== Rhizobium favelukesii mltB3, Membrane-bound lytic murein transglycosylase B ==

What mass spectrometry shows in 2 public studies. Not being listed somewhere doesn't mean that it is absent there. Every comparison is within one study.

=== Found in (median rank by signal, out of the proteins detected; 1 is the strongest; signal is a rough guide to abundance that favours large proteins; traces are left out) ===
cultured cells — no. 300 of 3300 (1 study)

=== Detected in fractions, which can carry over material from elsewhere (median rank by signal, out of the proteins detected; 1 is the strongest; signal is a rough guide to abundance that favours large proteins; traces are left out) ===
cultured cells, culture medium — no. 43 of 1000 (1 study)
cultured cells, cytosol — no. 240 of 1800 (1 study)